== HYI – Hydroxypyruvate isomerase (putative) in Canis lupus ==

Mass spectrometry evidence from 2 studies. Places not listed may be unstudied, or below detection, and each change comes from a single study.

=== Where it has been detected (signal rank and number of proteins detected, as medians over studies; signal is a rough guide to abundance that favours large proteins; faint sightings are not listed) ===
mammary tumor	rank 1100 of 2000 (1 study)

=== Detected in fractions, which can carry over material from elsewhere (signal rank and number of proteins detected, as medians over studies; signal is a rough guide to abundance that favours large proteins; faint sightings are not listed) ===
cecum, mucus	rank 790 of 2700 (1 study)
distal colon, mucus	rank 910 of 3600 (1 study)